At3g48410, Alpha/beta-Hydrolases superfamily protein in Arabidopsis thaliana

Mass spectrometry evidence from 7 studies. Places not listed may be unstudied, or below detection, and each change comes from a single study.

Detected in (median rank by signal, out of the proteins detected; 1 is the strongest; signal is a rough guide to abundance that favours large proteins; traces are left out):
dry seed  rank 1500 of 2800 (1 study)
root  rank 3800 of 6600 (3 studies, 1300 to 4300)
whole plant  rank 6400 of 10000 (1 study)

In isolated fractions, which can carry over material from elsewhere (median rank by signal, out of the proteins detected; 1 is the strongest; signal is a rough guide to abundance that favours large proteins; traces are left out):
seed, polysomes  rank 500 of 5300 (1 study)
seed, monosomes  rank 1100 of 6300 (1 study)

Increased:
Cvi-0 vs Col-0, imbibed seeds, monosomal fraction, in seeds of Arabidopsis thaliana accession Cvi-0 vs seeds of Arabidopsis thaliana accession Col-0: 1.9x (n=3)

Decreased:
imbibed (48 h) vs after-ripened seeds, monosomal fraction, in seeds of Arabidopsis thaliana accession Col-0: 6.1x (n=3)
imbibed (48 h) vs freshly harvested seeds, polysomal fraction, in seeds of Arabidopsis thaliana accession Col-0: 3x (n=3)
carbon starvation vs control with carbon, in atg5 knockout, in Arabidopsis thaliana plants: quantified only in atg5 control (n=4)